## lmo7.S – Uncharacterized protein LOC100037140 isoform X3 in Xenopus laevis [A0A8J1MB80]

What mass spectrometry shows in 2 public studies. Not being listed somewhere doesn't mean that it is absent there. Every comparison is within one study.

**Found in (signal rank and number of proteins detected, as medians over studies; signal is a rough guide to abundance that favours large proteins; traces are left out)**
- oocytes [no. 1600 of 5100 (1 study)]

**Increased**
- Xenopus laevis A6-MCI kidney epithelial cells (inducible Multicilin) | dexamethasone (48 h) vs not induced | 2.5-fold (n=3)
- Xenopus laevis A6-MCI kidney epithelial cells (inducible Multicilin) | dexamethasone (72 h) vs not induced | 2.7-fold (n=3)
- progesterone-matured Xenopus laevis oocytes injected with HA-TRIM21 mRNA | Gwl depletion vs control antibody, 4 h after germinal vesicle breakdown | 2.4-fold (n=5)

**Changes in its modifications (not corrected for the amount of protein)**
- S169 phosphorylation (A0A8J1MB80): progesterone-matured Xenopus laevis oocytes injected with HA-TRIM21 mRNA | Gwl depletion vs control antibody, at germinal vesicle breakdown | quantified only in control GVBD (n=5)
- S182 phosphorylation (A0A8J1MB80): progesterone-matured Xenopus laevis oocytes injected with HA-TRIM21 mRNA | Gwl depletion vs control antibody, 4 h after germinal vesicle breakdown | 5.4-fold higher (n=5)
- S216 phosphorylation (A0A8J1MB80): progesterone-matured Xenopus laevis oocytes injected with HA-TRIM21 mRNA | Gwl depletion vs control antibody, 4 h after germinal vesicle breakdown | 30-fold higher (n=5)
- S221 phosphorylation (A0A8J1MB80): progesterone-matured Xenopus laevis oocytes injected with HA-TRIM21 mRNA | Gwl depletion vs control antibody, 4 h after germinal vesicle breakdown | 4.7-fold higher (n=5)
- S302 phosphorylation (A0A8J1MB80): progesterone-matured Xenopus laevis oocytes injected with HA-TRIM21 mRNA | Gwl depletion vs control antibody, 4 h after germinal vesicle breakdown | 7.4-fold higher (n=5)
- S482 phosphorylation (A0A8J1MB80): progesterone-matured Xenopus laevis oocytes injected with HA-TRIM21 mRNA | Gwl depletion vs control antibody, 4 h after germinal vesicle breakdown | 7.4-fold higher (n=5)
- S483 phosphorylation (A0A8J1MB80): progesterone-matured Xenopus laevis oocytes injected with HA-TRIM21 mRNA | Gwl depletion vs control antibody, 4 h after germinal vesicle breakdown | 8.6-fold higher (n=5)